artM, Arginine transport ATP-binding protein ArtM in Bacillus subtilis

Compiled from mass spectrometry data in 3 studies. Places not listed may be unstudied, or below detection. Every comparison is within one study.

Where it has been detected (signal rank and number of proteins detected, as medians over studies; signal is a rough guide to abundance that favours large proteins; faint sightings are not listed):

- pellicle biofilm; #540 of 2500 (1 study)
- cultured cells; #830 of 1900 (2 studies, 410 to 1200)

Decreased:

- 60 min at 54 °C vs before heat shock, ymcA deletion, in Bacillus subtilis cultures grown in LB medium at 37 °C: 2.5x (n=3)